## Caenorhabditis elegans cyp-33c8 (CYtochrome P450 family)

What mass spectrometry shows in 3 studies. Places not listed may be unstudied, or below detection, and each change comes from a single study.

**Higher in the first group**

  whole L1 larvae of Caenorhabditis elegans (wild type N2); UV-B (60 mJ/cm2, 6 h) vs mock treatment: 2.2x (n=5)
  whole L1 larvae of Caenorhabditis elegans lin-52(n771) mutants; UV-B (60 mJ/cm2, 6 h) vs mock treatment: 2.6x (n=5)
  whole adult Caenorhabditis elegans worms fed E. coli HT115; adult day 12 vs adult day 2, both control RNAi: 4.7x (n=5)

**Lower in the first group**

  whole adult Caenorhabditis elegans worms fed E. coli HT115; ncl-1 RNAi vs control RNAi at adult day 6: 2.4x (n=5)
  whole adult Caenorhabditis elegans worms fed E. coli HT115; ncl-1 RNAi vs control RNAi at adult day 12: 1.7x (n=5)

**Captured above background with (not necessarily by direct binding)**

  streptavidin pull-downs of biotinylated proteins from whole L4/young adult Caenorhabditis elegans MP3 strain; SUTU-7::TurboID pull-down in maco-1 mutant vs SEC-61.B TurboID control: 3x (n=3)